## PSMB1 – Proteasome subunit beta type-1, Bos taurus [Q2TBX6]

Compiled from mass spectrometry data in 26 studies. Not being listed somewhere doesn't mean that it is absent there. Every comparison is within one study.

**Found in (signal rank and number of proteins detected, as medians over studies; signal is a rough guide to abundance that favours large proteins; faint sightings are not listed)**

• submandibular gland	rank 250 of 3100 (1 study)
• myoblasts	rank 410 of 4800 (1 study)
• sperm	rank 350 of 1700 (3 studies, 290 to 470)
• liver	rank 240 of 720 (1 study)
• cumulus cells	rank 420 of 2100 (1 study)
• granulosa cells	rank 720 of 4100 (1 study)
• anterior pituitary	rank 740 of 3800 (1 study)
• MDBK cells	rank 680 of 3100 (1 study)
• kidney	rank 890 of 5200 (1 study)
• MDBK cells (Bos taurus with Caprine alphaherpesvirus 1)	rank 700 of 3100 (1 study)
• milk somatic cells	rank 510 of 1500 (1 study)
• vitreous humor	rank 500 of 1200 (1 study)
• rumen wall	rank 350 of 560 (1 study)
• skeletal muscle	rank 460 of 940 (1 study)
• arcuate nucleus	rank 990 of 4300 (1 study)
• corpus luteum	rank 670 of 1700 (1 study)
• longissimus thoracis muscle	rank 400 of 600 (1 study)
• 8-12 cell embryo	rank 650 of 1600 (1 study)
• testis	rank 1200 of 4400 (1 study)
• rumen epithelium	rank 1000 of 3000 (1 study)
• 4-6 cell embryo	rank 760 of 1600 (1 study)
• blastocyst	rank 890 of 2200 (2 studies, 710 to 1100)
• peripheral blood lymphocytes	rank 850 of 1900 (1 study)
• embryo	rank 850 of 1700 (1 study)

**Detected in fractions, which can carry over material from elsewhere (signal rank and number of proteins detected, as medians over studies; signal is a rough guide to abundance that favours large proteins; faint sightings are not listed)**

• fetal bovine serum, small extracellular vesicles	rank 95 of 800 (1 study)
• lens cortex, insoluble fraction	rank 140 of 1200 (1 study)
• seminal plasma, extracellular vesicles	rank 350 of 1800 (1 study)

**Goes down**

• small extracellular vesicles isolated by ultracentrifugation from foetal bovine serum; heat inactivation after EV depletion vs no heat inactivation: 4.2-fold (n=3)

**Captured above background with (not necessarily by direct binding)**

• immunoprecipitates from bovine testis; anti-PA200 pull-down vs OX8 control antibody pull-down: 54-fold (n=4)
• immunoprecipitates from bovine testis; MCP21 (anti-alpha2) pull-down vs OX8 control antibody pull-down: 260-fold (n=4)
• immunoprecipitates from bovine testis; anti-alpha4s pull-down vs OX8 control antibody pull-down: 100-fold (n=4)

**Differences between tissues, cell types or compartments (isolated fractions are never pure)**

• insoluble fraction of lens cortex fiber cells from bovine lenses; outer cortex region 1 vs outer cortex region 2: 1.8-fold lower (n=4)
• insoluble fraction of lens cortex fiber cells from bovine lenses; outer cortex region 2 vs inner cortex: 1.7-fold lower (n=4)